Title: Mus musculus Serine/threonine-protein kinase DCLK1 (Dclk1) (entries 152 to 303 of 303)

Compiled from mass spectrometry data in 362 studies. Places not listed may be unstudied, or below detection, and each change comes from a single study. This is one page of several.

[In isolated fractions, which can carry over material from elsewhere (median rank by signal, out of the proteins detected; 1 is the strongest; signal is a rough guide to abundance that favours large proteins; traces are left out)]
- forebrain, integral membranes | #560 of 1900 (1 study)
- forebrain excitatory neurons, nucleus | #620 of 2100 (1 study)
- hippocampus, P2 membrane fraction | #720 of 2900 (1 study)
- striatum, synaptosomes | #1300 of 7800 (1 study)
- brain, mitochondria | #900 of 3100 (1 study)
- C2C12 cells, nucleus | #1400 of 5800 (1 study)
- C2C12 cells, cytoplasm | #1900 of 6900 (1 study)

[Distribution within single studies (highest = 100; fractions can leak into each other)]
- brain 100, liver 17, kidney 16
- late 2-cell embryo 100, 4-cell embryo 92, late 1-cell embryo 77, MII oocytes 67, down to blastocyst 20
- cerebral cortex 100, hippocampus 79, cerebellum 31
- brain 100, spleen 11, large intestine 6, stomach 6, down to lung 4
- sciatic nerve 100, dorsal root ganglion 90, dorsal spinal cord 84, paw skin 11
- frontal cortex 100, olfactory bulb 99, hippocampus 89, septum 70, down to cerebellum 23

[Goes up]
- low-quality vs standard-quality feeder layer, medium at 6 h, in conditioned medium of lethally irradiated mouse 3T3-J2 fibroblast feeder cells: 2.2× (n=3)
- Lactobacillus reuteri lysate vs untreated, day 8 of differentiation, in 3T3-L1 adipocytes differentiated in culture: 2.2× (n=4)
- trametinib plus nintedanib (3 days) vs untreated, in secreted proteins in concentrated culture supernatant of mouse 9091 pancreatic cancer cells: 1.5× (n=3)
- trametinib plus nintedanib (7 days) vs untreated, in secreted proteins in concentrated culture supernatant of mouse 9091 pancreatic cancer cells: 2.4× (n=3)
- high-fat diet vs normal chow diet, in aorta arch of adult male Ldlr-/- mice: 7.1× (n=5)
- adenine-induced chronic kidney disease vs control diet, both vehicle-treated, in tibial bone marrow of adult male C57BL/6JCrl mice: 2× (n=5)
- CD3/CD28 stimulation for 48 h vs not stimulated, Foxk1 knockout, in CD8+ T cells from wild-type mice: quantified only in KO 48 h (n=4)
- DSS colitis day 10 vs healthy, in decellularized extracellular matrix of colon from mice: 2.3× (n=5)
- day 3 vs day 0 of reprogramming, wild-type, in mouse embryonic fibroblasts and early iPSC colonies during reprogramming with Yamanaka factors: 2.1× (n=3)
- day 3 vs day 0 of reprogramming, CYLD-deficient, in mouse embryonic fibroblasts and early iPSC colonies during reprogramming with Yamanaka factors: 2.1× (n=3)
- untreated culture for 12 h vs 0 h, in cultured early preimplantation embryos of mice: 2.9× (n=2)
- 8 weeks high-fat diet vs 8 weeks regular chow, in epididymal visceral white adipose tissue of mice: 4.5× (n=5)
- 4 weeks high-fat diet then 4 weeks chow vs 8 weeks regular chow, in epididymal visceral white adipose tissue of mice: 4.3× (n=5)
- COX10 knockout vs wild type, in gastrocnemius muscle of adult male mice: quantified only in COX10 knockout (n=3)
- 120 h vs 0 h, in mouse embryonic stem cell-derived gastruloids: quantified only in 120 h (n=3)
- differentiated (Wnt inhibition, IWP-2) vs crypt-like (Wnt stimulation, CHIR99021), in mini-gut organoids grown in Matrigel from mouse Lgr5+ intestinal stem cells: quantified only in Differentiated (n=3)
- liver-specific Uox knockout vs control, in kidney of mice with hepatocyte-specific Uox deletion and control mice: quantified only in Uox cko (n=6)
- MC38 liver metastases vs intact liver, in decellularized and ECM-enriched liver of C57BL/6 mice: 8.1× (n=4)
- CCl4 vs olive oil control, in liver of male C57BL/6 mice: 2.1× (n=3)
- bleomycin-induced fibrosis at day 28 vs healthy day 0, in lung tissue of mice: 1.8× (n=4)
- bleomycin vs saline, in Vcan heterozygous mice, in lung tissue of mice: 3.4× (n=3)
- bleomycin (21 days) vs PBS, in wild type, in lung of adult C57BL/6J mice: 1.5× (n=3)
- 450 mOsm/l medium vs 350 mOsm/l control, both at 37 °C, in quiescent primary lung fibroblasts from mice, grown to confluence in culture: 1.3× (n=2)
- 32 °C vs 37 °C, both in 350 mOsm/l medium, in quiescent primary lung fibroblasts from mice, grown to confluence in culture: 1.5× (n=2)
- brigatinib vs DMSO, in mouse lung tumor-derived cells expressing Eml4-Alk variant 3: quantified only in V3 brigatinib (n=4)
- E15.5 vs E14, in neocortex lysate of CD-1 mice: 2.7× (n=3)
- E17 vs E15.5, in polysome fraction from neocortex of CD-1 mice: 2.2× (n=3)
- valinomycin with oleic acid vs valinomycin alone, in mouse NIH-3T3 fibroblasts: quantified only in Valinomycin + oleic acid (n=3)
- cerulein-induced acute pancreatitis vs sham, in pancreas of mice: 1.9× (n=6)
- ERK inhibitor (24 h) vs DMSO, in primary myoblasts isolated from mouse gastrocnemius muscle and expanded in culture: 4.4× (n=3)
- AdipoR1 knockout vs wild type, in neural retina of mice: 1.6× (n=6)
- Rho P23H/WT retinitis pigmentosa model vs wild type, in retinas of adult C57BL/6J mice: 1.7× (n=8)
- rd10 retinal degeneration vs wild type, in retinas of young adult C57BL/6J mice raised in the dark until P28 then in cyclic light: 2× (n=6)
- Pkp2 conditional knockout vs control, in right ventricle of mice: 1.5× (n=5)
- 4 weeks vs 1 week of age, in spleen of C57BL/6J mice: 1.6× (n=10)
- smooth muscle-specific LRP1 knockout vs wild type, in superior mesenteric artery of 14-week-old mice: quantified only in LRP1 knockout (n=4)
- high-fat diet vs control diet, in visceral white adipose tissue of adult male C57BL/6 mice: 3.4× (n=6)
- high-fat diet in low responders vs control diet, in visceral white adipose tissue of adult male C57BL/6 mice: 2.1× (n=6)

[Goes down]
- 8-cell embryo vs 4-cell embryo, in mouse oocytes and preimplantation embryos: 1.7× (n=3)
- LPS and IL-4 (24 h) vs naive, in CD19+ B cells sorted from lymph nodes of adult C57BL/6 mice: quantified only in naive (n=3)
- 4 weeks vs 1 week of age, in brain of C57BL/6J mice: 2.6× (n=9)
- sorafenib vs DMSO, in C2C12 mouse myotubes: 2.2× (n=3)
- oxaliplatin (50 uM, 48 h) vs vehicle, in cultured dorsal root ganglion explants of adult wild-type mice: 1.7× (n=4)
- oxaliplatin (25 uM, 48 h) vs vehicle, in cultured dorsal root ganglion explants of adult wild-type mice: 1.5× (n=4)
- Clpp knockout vs control, both with non-targeting siRNA, in immortalized mouse embryonic fibroblasts: quantified only in control (n=3)
- Lonp1 siRNA knockdown (48 h) vs non-targeting siRNA, in immortalized mouse embryonic fibroblasts: 1.6× (n=3)
- Clpp knockout plus Lonp1 knockdown vs control, in immortalized mouse embryonic fibroblasts: quantified only in control (n=3)
- Alpk3 W1538X mutant (control AAV9) vs wild type, in hearts of adult C57BL/6J mice: 1.8× (n=5)
- high-fat diet-induced obesity vs chow-fed control, in inguinal white adipose tissue of adult male C57BL/6J mice: quantified only in chow control (n=5)
- Stard7 intestinal epithelial knockout vs Stard7 floxed control, in Apc+/Min mice, in intestinal crypts from 100-day-old Apc+/Min mice: 2.3× (n=5)
- wild-type Citrobacter rodentium infection vs uninfected, in intestinal epithelial cells isolated from the colon of mice: 1.9× (n=2)
- 4 weeks vs 1 week of age, in kidney of C57BL/6J mice: quantified only in 1 week (n=10)
- NPLC0393 vs no NPLC0393, both with CCl4, in liver of male C57BL/6 mice: 1.5× (n=3)
- APP NL-G-F knock-in vs wild type, 12 months old, in CD11b-positive microglia isolated from cerebrum of mice: 1.7× (n=3)
- 4F mini-oocytes (day 21) vs in vivo fully grown oocytes, in oocyte-like cells (mini-oocytes) induced in culture from mouse embryonic stem cells vs fully grown oocytes collected from ovaries of mice: quantified only in In vivo oocytes (n=3)
- 8F mini-oocytes (day 21) vs in vivo fully grown oocytes, in oocyte-like cells (mini-oocytes) induced in culture from mouse embryonic stem cells vs fully grown oocytes collected from ovaries of mice: quantified only in In vivo oocytes (n=3)
- glutamatergic neuron-specific Fbxo7 knockout vs wild type, in synaptic membrane fraction from striatum of mice: 1.6× (n=3)
- cold (5 °C) vs thermoneutral (30 °C), 3 weeks, in subcutaneous white adipose tissue of male C57BL/6J mice: 1.7× (n=5)

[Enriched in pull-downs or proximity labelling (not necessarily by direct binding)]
- anti-RBM5 rabbit antibody pull-down vs no-antibody control, wild type, in brain tissue of wild-type and R6/2 Huntington's disease model mice, co-immunoprecipitation: 3.6× (n=4)
- anti-RBM5 mouse antibody pull-down vs no-antibody control, R6/2 model, in brain tissue of wild-type and R6/2 Huntington's disease model mice, co-immunoprecipitation: 3.5× (n=4)
- FLNc d18-21 pull-down vs FLNc d1-3 pull-down, in pull-downs with recombinant human FLNc domains from lysates of differentiated mouse C2 myotubes: 3300× (n=5)
- anti-14-3-3θ pull-down vs rabbit IgG pull-down in Cre control mice, in anti-14-3-3θ pull-downs from cortex of 3-month-old mice vs rabbit IgG control pull-downs from cortex of 3-month-old mice: 8.4× (n=12)
- HDAC1-FLAG pull-down vs control pull-down, in anti-FLAG pull-downs from mouse embryonic fibroblasts: 2.3× (n=4)
- APEX2 labeling vs APEX2-negative control, in streptavidin pull-downs from medial forebrain bundle of adult mice with APEX2 expressed in dopaminergic neurons: 2.6× (n=4)
- Advillin-Cre TurboID vs Cre-negative control, both given biotin water, in streptavidin pull-downs from plantar paw skin of adult mice fed biotin water: 3× (n=9)
- R3 peptide pull-down vs A3 control peptide pull-down, in pull-downs with biotinylated peptides from sciatic nerve axoplasm of mice: quantified only in R3 peptide (n=3)
- APEX2 labeling vs APEX2-negative control, in streptavidin pull-downs from striatum of adult mice with APEX2 expressed in dopaminergic neurons: 7.4× (n=4)

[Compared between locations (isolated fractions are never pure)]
- isolated brain endothelial cells vs full brain tissue, in Mus musculus: 11× lower (n=4)
- cerebellum vs hippocampus, males, in Mus musculus synaptic membranes: 3.8× lower (n=4)
- cerebellum vs frontal cortex, in Mus musculus: 4.4× lower (n=8)
- tuft cells vs secretory progenitors and deep crypt secretory cells, in Mus musculus: 67× higher (n=3)
- GFP-positive interneurons vs GFP-negative cells, both sham, in Mus musculus: 17× higher (n=6)
- cTECs vs mTECs, in Mus musculus: 3× lower (n=3)
- kidney vs brain, in Mus musculus: 6.5× lower (n=2)
- kidney vs brain, in Mus musculus: 6.4× lower (n=2)
- Lgr5-high cells vs Lgr5-low cells, in Mus musculus: 1.6× higher (n=12)
- liver vs brain, in Mus musculus: 5.9× lower (n=2)
- liver vs brain, in Mus musculus: 6× lower (n=2)
- nucleus vs whole cell input, in mouse neural stem cells: 1.6× higher (n=4)
- nucleus vs cytosol, in mouse neural stem cells: 1.6× higher (n=4)

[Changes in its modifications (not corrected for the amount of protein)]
- S298 phosphorylation (Q9JLM8): TrkC D240A;D242A knock-in vs wild type, in cortex of 4-6 week-old mice: 1.5× higher (n=4)
- S298 phosphorylation (Q9JLM8): high KCl (56 mM, 5 min) vs low KCl (5.6 mM, 5 min), in cultured hippocampal neurons from mouse embryos (DIV21): 1.8× lower (n=4)
- S302 phosphorylation (Q9JLM8): high KCl (56 mM, 5 min) vs low KCl (5.6 mM, 5 min), in cultured hippocampal neurons from mouse embryos (DIV21): 2.1× lower (n=4)
- S305 phosphorylation (Q9JLM8): TNF vs untreated, both insulin-stimulated, in mouse 3T3-L1 adipocytes differentiated in culture: 4.1× higher (n=4)
- S305 phosphorylation (Q9JLM8): TNF vs untreated, both unstimulated, in mouse 3T3-L1 adipocytes differentiated in culture: 3.6× higher (n=4)
- S307 phosphorylation (Q9JLM8): chronic insulin vs untreated, both insulin-stimulated, in mouse 3T3-L1 adipocytes differentiated in culture: 2× higher (n=4)
- S307 phosphorylation (Q9JLM8): TNF vs untreated, both insulin-stimulated, in mouse 3T3-L1 adipocytes differentiated in culture: 3.4× higher (n=4)
- S307 phosphorylation (Q9JLM8): TNF vs untreated, both unstimulated, in mouse 3T3-L1 adipocytes differentiated in culture: 2.9× higher (n=4)
- S307 phosphorylation (Q9JLM8): 450 mOsm/l medium vs 350 mOsm/l control, both at 37 °C, in quiescent primary lung fibroblasts from mice, grown to confluence in culture: 2× higher (n=2)
- S307 phosphorylation (Q9JLM8): 32 °C vs 37 °C, both in 350 mOsm/l medium, in quiescent primary lung fibroblasts from mice, grown to confluence in culture: 2.1× higher (n=2)
- S327 phosphorylation (Q9JLM8): dexamethasone vs untreated, both insulin-stimulated, in mouse 3T3-L1 adipocytes differentiated in culture: 3.4× lower (n=4)
- S330 phosphorylation (Q9JLM8): BCNU and auranofin (2 h) vs untreated, both without insulin, in 3T3-L1 adipocytes differentiated in culture from fibroblasts: 1.9× lower (n=4)
- S330 phosphorylation (Q9JLM8): insulin stimulation vs no insulin, both untreated, in 3T3-L1 adipocytes differentiated in culture from fibroblasts: 1.7× lower (n=4)
- S330 phosphorylation (Q9JLM8): TNF vs untreated, both insulin-stimulated, in mouse 3T3-L1 adipocytes differentiated in culture: 2.8× higher (n=4)
- S330 phosphorylation (Q9JLM8): dexamethasone vs untreated, both unstimulated, in mouse 3T3-L1 adipocytes differentiated in culture: 1.7× lower (n=4)
- S330 phosphorylation (Q9JLM8): TNF vs untreated, both unstimulated, in mouse 3T3-L1 adipocytes differentiated in culture: 3.2× higher (n=4)
- S330 phosphorylation (Q9JLM8): 450 mOsm/l medium vs 350 mOsm/l control, both at 37 °C, in quiescent primary lung fibroblasts from mice, grown to confluence in culture: 2.8× higher (n=2)
- S330 phosphorylation (Q9JLM8): 32 °C vs 37 °C, both in 350 mOsm/l medium, in quiescent primary lung fibroblasts from mice, grown to confluence in culture: 3.5× higher (n=2)
- S332 phosphorylation (Q9JLM8): BCNU and auranofin (2 h) vs untreated, both without insulin, in 3T3-L1 adipocytes differentiated in culture from fibroblasts: 1.5× lower (n=4)
- S332 phosphorylation (Q9JLM8): dexamethasone vs untreated, both insulin-stimulated, in mouse 3T3-L1 adipocytes differentiated in culture: 1.9× lower (n=4)
- S332 phosphorylation (Q9JLM8): TNF vs untreated, both insulin-stimulated, in mouse 3T3-L1 adipocytes differentiated in culture: 2.9× higher (n=4)
- S332 phosphorylation (Q9JLM8): dexamethasone vs untreated, both unstimulated, in mouse 3T3-L1 adipocytes differentiated in culture: 1.7× lower (n=4)
- S332 phosphorylation (Q9JLM8): TNF vs untreated, both unstimulated, in mouse 3T3-L1 adipocytes differentiated in culture: 3.4× higher (n=4)
- S332 and/or S337 phosphorylation (Q9JLM8): 450 mOsm/l medium vs 350 mOsm/l control, both at 37 °C, in quiescent primary lung fibroblasts from mice, grown to confluence in culture: 2.6× higher (n=2)
- S332 and/or S337 phosphorylation (Q9JLM8): 32 °C vs 37 °C, both in 350 mOsm/l medium, in quiescent primary lung fibroblasts from mice, grown to confluence in culture: 3.3× higher (n=2)
- S334 phosphorylation (Q9JLM8): TNF vs untreated, both unstimulated, in mouse 3T3-L1 adipocytes differentiated in culture: 3× higher (n=4)
- S334+S337 phosphorylation (Q9JLM8): TrkC D240A;D242A knock-in vs wild type, in cortex of 4-6 week-old mice: 1.4× higher (n=4)
- S337 phosphorylation (Q9JLM8): insulin stimulation vs no insulin, both untreated, in 3T3-L1 adipocytes differentiated in culture from fibroblasts: 2.8× lower (n=4)
- S337 phosphorylation (Q9JLM8): TNF vs untreated, both insulin-stimulated, in mouse 3T3-L1 adipocytes differentiated in culture: 2.6× higher (n=4)
- S337 phosphorylation (Q9JLM8): dexamethasone vs untreated, both unstimulated, in mouse 3T3-L1 adipocytes differentiated in culture: 2.1× lower (n=4)
- S337 phosphorylation (Q9JLM8): TNF vs untreated, both unstimulated, in mouse 3T3-L1 adipocytes differentiated in culture: 3× higher (n=4)
- S340 phosphorylation (Q9JLM8): high KCl (56 mM, 5 min) vs low KCl (5.6 mM, 5 min), in cultured hippocampal neurons from mouse embryos (DIV21): 2.6× higher (n=4)
- S347+S352 phosphorylation (Q9JLM8): TrkC D240A;D242A knock-in vs wild type, in cortex of 4-6 week-old mice: 1.3× lower (n=4)
- S352 phosphorylation (Q9JLM8): BCNU and auranofin (2 h) vs untreated, both without insulin, in 3T3-L1 adipocytes differentiated in culture from fibroblasts: 2.2× lower (n=4)
- S352 phosphorylation (Q9JLM8): BCNU and auranofin (2 h) vs untreated, both stimulated with insulin, in 3T3-L1 adipocytes differentiated in culture from fibroblasts: 1.6× lower (n=4)
- S352 phosphorylation (Q9JLM8): insulin stimulation vs no insulin, both untreated, in 3T3-L1 adipocytes differentiated in culture from fibroblasts: 1.7× lower (n=4)
- S352 phosphorylation (Q9JLM8): TNF vs untreated, both insulin-stimulated, in mouse 3T3-L1 adipocytes differentiated in culture: 2.1× higher (n=4)
- S352 phosphorylation (Q9JLM8): TrkC D240A;D242A knock-in vs wild type, in cortex of 4-6 week-old mice: 2.1× lower (n=4)
- S352 phosphorylation (Q9JLM8): day 3 vs day 1 after plating, Erk1 R84H, in mouse NIH3T3 cell clones stably expressing human Erk1: 6.3× lower (n=3)
- S352+S353 phosphorylation (Q9JLM8): TrkC D240A;D242A knock-in vs wild type, in cortex of 4-6 week-old mice: 1.4× lower (n=4)
- S355 phosphorylation (Q9JLM8): insulin stimulation vs no insulin, both untreated, in 3T3-L1 adipocytes differentiated in culture from fibroblasts: 1.8× lower (n=4)
- S355 phosphorylation (Q9JLM8): dexamethasone vs untreated, both insulin-stimulated, in mouse 3T3-L1 adipocytes differentiated in culture: 2× lower (n=4)
- S355 phosphorylation (Q9JLM8): TNF vs untreated, both insulin-stimulated, in mouse 3T3-L1 adipocytes differentiated in culture: 1.7× higher (n=4)
- S358 phosphorylation (Q9JLM8): chronic insulin vs untreated, both insulin-stimulated, in mouse 3T3-L1 adipocytes differentiated in culture: 2.8× lower (n=4)
- S358 phosphorylation (Q9JLM8): TNF vs untreated, both insulin-stimulated, in mouse 3T3-L1 adipocytes differentiated in culture: 2× higher (n=4)
- S36 phosphorylation (Q9JLM8): BCNU and auranofin (2 h) vs untreated, both without insulin, in 3T3-L1 adipocytes differentiated in culture from fibroblasts: 2× lower (n=4)
- S36 phosphorylation (Q9JLM8): insulin stimulation vs no insulin, both untreated, in 3T3-L1 adipocytes differentiated in culture from fibroblasts: 1.7× lower (n=4)
- S36 phosphorylation (Q9JLM8): TNF vs untreated, both unstimulated, in mouse 3T3-L1 adipocytes differentiated in culture: 4.1× higher (n=4)
- S36 phosphorylation (Q9JLM8): day 3 vs day 1 after plating, Erk1 R84H, in mouse NIH3T3 cell clones stably expressing human Erk1: 3.1× lower (n=3)
- S36 phosphorylation (Q9JLM8): BVD-523 vs no inhibitor, Erk1 R84S, day 3, in mouse NIH3T3 cell clones stably expressing human Erk1: 4.5× lower (n=3)
- S52 phosphorylation (Q9JLM8): TrkC D240A;D242A knock-in vs wild type, in cortex of 4-6 week-old mice: 1.5× higher (n=4)
- S736 phosphorylation (Q9JLM8): chronic insulin vs untreated, both insulin-stimulated, in mouse 3T3-L1 adipocytes differentiated in culture: 2.3× lower (n=4)
- T317 phosphorylation (Q9JLM8): TNF vs untreated, both insulin-stimulated, in mouse 3T3-L1 adipocytes differentiated in culture: 6.7× higher (n=4)
- T324 phosphorylation (Q9JLM8): insulin (100 nM, 10 min) vs no insulin, in antimycin A-treated cells, in mouse 3T3-L1 adipocytes differentiated in culture: 31× lower (n=4)
- T336 phosphorylation (Q9JLM8): high KCl (56 mM, 5 min) vs low KCl (5.6 mM, 5 min), in cultured hippocampal neurons from mouse embryos (DIV21): 1.4× lower (n=4)
- T34 phosphorylation (Q9JLM8): insulin (100 nM, 10 min) vs no insulin, in antimycin A-treated cells, in mouse 3T3-L1 adipocytes differentiated in culture: 6.3× lower (n=4)
- T34 phosphorylation (Q9JLM8): antimycin A vs untreated, both insulin-stimulated, in mouse 3T3-L1 adipocytes differentiated in culture: 2.7× lower (n=4)
- T354 phosphorylation (Q9JLM8): chronic insulin vs untreated, both insulin-stimulated, in mouse 3T3-L1 adipocytes differentiated in culture: 2.5× lower (n=4)